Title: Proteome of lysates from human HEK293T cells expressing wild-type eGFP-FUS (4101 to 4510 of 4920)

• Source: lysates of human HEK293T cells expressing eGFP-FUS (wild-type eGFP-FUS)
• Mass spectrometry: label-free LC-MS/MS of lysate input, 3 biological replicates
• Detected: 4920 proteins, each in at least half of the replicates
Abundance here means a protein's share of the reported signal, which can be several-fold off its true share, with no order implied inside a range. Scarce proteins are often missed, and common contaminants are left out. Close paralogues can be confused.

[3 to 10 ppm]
• ABL1 [P00519]
• ACSS2 [Q9NR19]
• ALG2 [Q9H553]
• APOL2 [Q9BQE5]
• ARFGEF3 [Q5TH69]
• ARL15 [Q9NXU5]
• ASNSD1 [Q9NWL6]
• ATP13A3 [Q9H7F0]
• BASP1 [P80723]
• BSCL2 [Q96G97]
• C12orf57 [Q99622]
• C17orf75 [Q9HAS0]
• CACHD1 [Q5VU97]
• CAP2 [P40123]
• CCDC25 [Q86WR0]
• CEP55 [Q53EZ4]
• CETN2 [P41208]
• CHRAC1 [Q9NRG0]
• COL1A1 [P02452]
• COMMD10 [Q9Y6G5]
• COX7C [P15954]
• CTU1 [Q7Z7A3]
• DDHD1 [Q8NEL9]
• DGUOK [Q16854]
• DHX40 [Q8IX18]
• DNAJC21 [Q5F1R6]
• DOCK9 [Q9BZ29]
• DOLK [Q9UPQ8]
• DOP1A [Q5JWR5]
• ELOVL7 [A1L3X0]
• EMC3 [Q9P0I2]
• FDX2 [Q6P4F2]
• GDE1 [Q9NZC3]
• GFER [P55789]
• GPN3 [Q9UHW5]
• GRPEL2 [Q8TAA5]
• GUF1 [Q8N442]
• HELB [Q8NG08]
• HEMK2 [Q9Y5N5]
• HLA-B [P01889]
• IFRD2 [Q12894]
• IL17RA [Q96F46]
• INTS4 [Q96HW7]
• INTS9 [Q9NV88]
• KIF16B [Q96L93]
• KIF20B [Q96Q89]
• KIF2C [Q99661]
• KNSTRN [Q9Y448]
• LATS1 [O95835]
• LHPP [Q9H008]
• MALSU1 [Q96EH3]
• MCAM [P43121]
• MEA1 [Q16626]
• MIER1 [Q8N108]
• MMTAG2 [Q9BU76]
• MRPS18C [Q9Y3D5]
• MT-ATP8 [P03928]
• NANP [Q8TBE9]
• NDUFA12 [Q9UI09]
• NDUFS5 [O43920]
• NKIRAS2 [Q9NYR9]
• NOP16 [Q9Y3C1]
• NR2C2AP [Q86WQ0]
• NUBPL [Q8TB37]
• ORC2 [Q13416]
• PDPK1/PDPK2P [O15530]
• PDSS1 [Q5T2R2]
• PIBF1 [Q8WXW3]
• PIP4P1 [Q86T03]
• POGK [Q9P215]
• PPCDC [Q96CD2]
• PPP1R2/PPP1R2B [P41236]
• PRKD2 [Q9BZL6]
• PTS [Q03393]
• RALB [P11234]
• RALBP1 [Q15311]
• RBM10 [P98175]
• RPS27L [Q71UM5]
• RRP9 [O43818]
• SAP130 [Q9H0E3]
• SELENOO [Q9BVL4]
• SLC19A1 [P41440]
• SLC4A7 [Q9Y6M7]
• SMAD2/SMAD3 [Q15796]
• SMAP2 [Q8WU79]
• STAU2 [Q9NUL3]
• STK38L [Q9Y2H1]
• STX10 [O60499]
• STXBP4 [Q6ZWJ1]
• SUPT16H [Q9Y5B9]
• TBC1D5 [Q92609]
• TCEAL1 [Q15170]
• TEX261 [Q6UWH6]
• TFB1M [Q8WVM0]
• TFCP2 [Q12800]
• TMEM115 [Q12893]
• TMEM14C [Q9P0S9]
• TMEM192 [Q8IY95]
• TSEN2 [Q8NCE0]
• UCKL1 [Q9NWZ5]
• UQCC2 [Q9BRT2]
• URI1 [O94763]
• USP33 [Q8TEY7]
• VTI1A [Q96AJ9]
• WDR33 [Q9C0J8]
• WFS1 [O76024]
• YBEY [P58557]
• YJU2 [Q9BW85]
• ZC3H7B [Q9UGR2]
• ZFC3H1 [O60293]

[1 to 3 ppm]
• ABCA2 [Q9BZC7]
• ABCC4 [O15439]
• ACSS1 [Q9NUB1]
• ADAT2 [Q7Z6V5]
• AFG2B [Q9BVQ7]
• AFTPH [Q6ULP2]
• AIRIM [Q9NX04]
• AKTIP [Q9H8T0]
• ALG12 [Q9BV10]
• ALG3 [Q92685]
• AMPH [P49418]
• ANKMY2 [Q8IV38]
• AP4S1 [Q9Y587]
• ARFGAP2 [Q8N6H7]
• ARHGAP21 [Q5T5U3]
• ASB6 [Q9NWX5]
• ATG5 [Q9H1Y0]
• ATP8B3 [O60423]
• BCKDK [O14874]
• BCL9 [O00512]
• BCS1L [Q9Y276]
• BLOC1S3 [Q6QNY0]
• BLOC1S4 [Q9NUP1]
• BORCS5 [Q969J3]
• BRAP [Q7Z569]
• BRD8 [Q9H0E9]
• BRIP1 [Q9BX63]
• C1orf198 [Q9H425]
• C6orf120 [Q7Z4R8]
• CACUL1 [Q86Y37]
• CAMLG [P49069]
• CASTOR2/CASTOR1 [A6NHX0]
• CDC16 [Q13042]
• CDC23 [Q9UJX2]
• CDC45 [O75419]
• CDKN2AIP [Q9NXV6]
• CDKN2C [P42773]
• CEBPZ [Q03701]
• CENPH [Q9H3R5]
• CEP41 [Q9BYV8]
• CHCHD7 [Q9BUK0]
• CHEK1 [O14757]
• CMAS [Q8NFW8]
• CMC1 [Q7Z7K0]
• CMSS1 [Q9BQ75]
• CNOT8 [Q9UFF9]
• COX15 [Q7KZN9]
• COX7A2L [O14548]
• CRNKL1 [Q9BZJ0]
• CST3 [P01034]
• CTNNAL1 [Q9UBT7]
• CTSH [P09668]
• CWC15 [Q9P013]
• CYP20A1 [Q6UW02]
• DAZAP1 [Q96EP5]
• DCAF6 [Q58WW2]
• DCP2 [Q8IU60]
• DDA1 [Q9BW61]
• DDX27 [Q96GQ7]
• DDX56 [Q9NY93]
• DEK [P35659]
• DGCR8 [Q8WYQ5]
• DMAC2L [Q99766]
• DPH6 [Q7L8W6]
• DPH7 [Q9BTV6]
• DTWD2 [Q8NBA8]
• EDEM3 [Q9BZQ6]
• EEF1AKMT1 [Q8WVE0]
• EIF4ENIF1 [Q9NRA8]
• EIPR1 [Q53HC9]
• ELOA [Q14241]
• ELOVL6 [Q9H5J4]
• ELP4 [Q96EB1]
• EMC6 [Q9BV81]
• ENDOD1 [O94919]
• EOGT [Q5NDL2]
• ERCC5 [P28715]
• FAM120B [Q96EK7]
• FAM241B [Q96D05]
• FAM83D [Q9H4H8]
• FER [P16591]
• FHIP1B [Q8N612]
• FIBP [O43427]
• FIRRM [Q9NSG2]
• FITM2 [Q8N6M3]
• FNBP1L [Q5T0N5]
• FOXRED2 [Q8IWF2]
• FRA10AC1 [Q70Z53]
• GATC [O43716]
• GCLC [P48506]
• GOLGA5 [Q8TBA6]
• GPATCH11 [Q8N954]
• GPR107 [Q5VW38]
• GPSM1 [Q86YR5]
• GTF2E1 [P29083]
• GUSB [P08236]
• HAUS4 [Q9H6D7]
• HAUS8 [Q9BT25]
• HSD17B7 [P56937]
• ICE2 [Q659A1]
• IFT81 [Q8WYA0]
• IK [Q13123]
• IMPACT [Q9P2X3]
• INPP5B [P32019]
• INPP5F [Q9Y2H2]
• IQSEC1 [Q6DN90]
• ISCA1 [Q9BUE6]
• ITGA1 [P56199]
• ITPR1 [Q14643]
• ITSN2 [Q9NZM3]
• JAK1 [P23458]
• KDM3A [Q9Y4C1]
• KDSR [Q06136]
• KIAA1143 [Q96AT1]
• KIF3B [O15066]
• KIFAP3 [Q92845]
• KRT8 [P05787]
• LGALS1 [P09382]
• LPGAT1 [Q92604]
• LRATD2 [Q96KN1]
• LRRC41 [Q15345]
• LRRC57 [Q8N9N7]
• MAF1 [Q9H063]
• MAGT1 [Q9H0U3]
• MAP7 [Q14244]
• MAP7D3 [Q8IWC1]
• MAPKAPK3 [Q16644]
• MAPT [P10636]
• MARK3 [P27448]
• MARS2 [Q96GW9]
• MBD3 [O95983]
• MDC1 [Q14676]
• MED11 [Q9P086]
• MED14 [O60244]
• MED24 [O75448]
• MED28 [Q9H204]
• MED30 [Q96HR3]
• METTL26 [Q96S19]
• METTL2B [Q6P1Q9]
• METTL5 [Q9NRN9]
• MIF4GD [A9UHW6]
• MMACHC [Q9Y4U1]
• MOB2 [Q70IA6]
• MOCOS [Q96EN8]
• MOCS3 [O95396]
• MPC1 [Q9Y5U8]
• MPC2 [O95563]
• MPHOSPH6 [Q99547]
• MRPL34 [Q9BQ48]
• MRPS24 [Q96EL2]
• MSRB2 [Q9Y3D2]
• MTG1 [Q9BT17]
• MTHFR [P42898]
• MTIF2 [P46199]
• MYL6B [P14649]
• N4BP1 [O75113]
• NAA80 [Q93015]
• NACC1 [Q96RE7]
• NADSYN1 [Q6IA69]
• NAPRT [Q6XQN6]
• NCBP2 [P52298]
• NDUFA11 [Q86Y39]
• NDUFAF5 [Q5TEU4]
• NDUFAF8 [A1L188]
• NDUFB1 [O75438]
• NDUFB3 [O43676]
• NECTIN2 [Q92692]
• NEK3 [P51956]
• NFRKB [Q6P4R8]
• NFX1 [Q12986]
• NME6 [O75414]
• NOC2L [Q9Y3T9]
• NOL9 [Q5SY16]
• NSMCE1 [Q8WV22]
• NSMCE3 [Q96MG7]
• NSUN6 [Q8TEA1]
• NUP42 [O15504]
• NXT1/NXT2 [Q9UKK6]
• ODR4 [Q5SWX8]
• OPTN [Q96CV9]
• ORC5 [O43913]
• ORC6 [Q9Y5N6]
• OSBPL1A [Q9BXW6]
• PACC1 [Q9H813]
• PALLD [Q8WX93]
• PARD3 [Q8TEW0]
• PCLAF [Q15004]
• PCTP [Q9UKL6]
• PCYOX1L [Q8NBM8]
• PDCD2 [Q16342]
• PDLIM3 [Q53GG5]
• PFKFB3 [Q16875]
• PHF10 [Q8WUB8]
• PIGO [Q8TEQ8]
• PNKD [Q8N490]
• POLR2F [P61218]
• POLR3D [P05423]
• PPM1B [O75688]
• PPP1R11 [O60927]
• PPP1R14A [Q96A00]
• PPT2 [Q9UMR5]
• PPWD1 [Q96BP3]
• PRKD1 [Q15139]
• PRR14L [Q5THK1]
• PTCD1 [O75127]
• PTGR2 [Q8N8N7]
• PTGR3 [Q8N4Q0]
• PTOV1 [Q86YD1]
• PTP4A1 [Q93096]
• PTPN12 [Q05209]
• PTPN2 [P17706]
• PTPN9 [P43378]
• PTPRS [Q13332]
• PUS3 [Q9BZE2]
• RAB32 [Q13637]
• RABAC1 [Q9UI14]
• RABL2B/RABL2A [Q9UNT1]
• RADX [Q6NSI4]
• RASA2 [Q15283]
• RAVER2 [Q9HCJ3]
• RBM33 [Q96EV2]
• RNF5 [Q99942]
• ROBO1 [Q9Y6N7]
• RPL37 [P61927]
• RPP25 [Q9BUL9]
• RPS6KA5 [O75582]
• SAFB2 [Q14151]
• SASS6 [Q6UVJ0]
• SDC2 [P34741]
• SELENOK [Q9Y6D0]
• SEPTIN10 [Q9P0V9]
• SEPTIN3 [Q9UH03]
• SFT2D3 [Q587I9]
• SGSH [P51688]
• SHPRH [Q149N8]
• SIRT5 [Q9NXA8]
• SLC12A4/SLC12A6 [Q9UP95]
• SLC44A1 [Q8WWI5]
• SLC5A6 [Q9Y289]
• SLC7A6OS [Q96CW6]
• SMARCE1 [Q969G3]
• SMC5 [Q8IY18]
• SMG5 [Q9UPR3]
• SNAP47 [Q5SQN1]
• SNCB [Q16143]
• SNX24 [Q9Y343]
• SNX30 [Q5VWJ9]
• SPG21 [Q9NZD8]
• SRXN1 [Q9BYN0]
• STOM [P27105]
• SYF2 [O95926]
• TAF10 [Q12962]
• TAF15 [Q92804]
• TAF2 [Q6P1X5]
• THBS1 [P07996]
• TIMM9 [Q9Y5J7]
• TIPIN [Q9BVW5]
• TJAP1 [Q5JTD0]
• TMEM11 [P17152]
• TMEM30A [Q9NV96]
• TMEM65 [Q6PI78]
• TMEM87A [Q8NBN3]
• TMT1A [Q9H8H3]
• TMT1B [Q6UX53]
• TOX4 [O94842]
• TRAF6 [Q9Y4K3]
• TRAPPC10 [P48553]
• TRAPPC13 [A5PLN9]
• TRIM23 [P36406]
• TRIM65 [Q6PJ69]
• TRNAU1AP [Q9NX07]
• TSPO [P30536]
• TTC19 [Q6DKK2]
• TTC21B [Q7Z4L5]
• TTI2 [Q6NXR4]
• TXNDC15 [Q96J42]
• TXNL4B [Q9NX01]
• TYK2 [P29597]
• UNC119 [Q13432]
• UPRT [Q96BW1]
• USP37 [Q86T82]
• USP38 [Q8NB14]
• VAMP8 [Q9BV40]
• VMA22 [Q96NT0]
• VPS26C [O14972]
• VPS37B [Q9H9H4]
• WDR59 [Q6PJI9]
• WRN [Q14191]
• YAP1 [P46937]
• YIF1A [O95070]
• YIPF4 [Q9BSR8]
• YIPF6 [Q96EC8]
• YPEL5 [P62699]
• YTHDF1 [Q9BYJ9]
• ZBTB11 [O95625]
• ZC2HC1A [Q96GY0]
• ZMIZ1 [Q9ULJ6]
• ZNF330 [Q9Y3S2]
• ZNF629 [Q9UEG4]
• ZYG11B [Q9C0D3]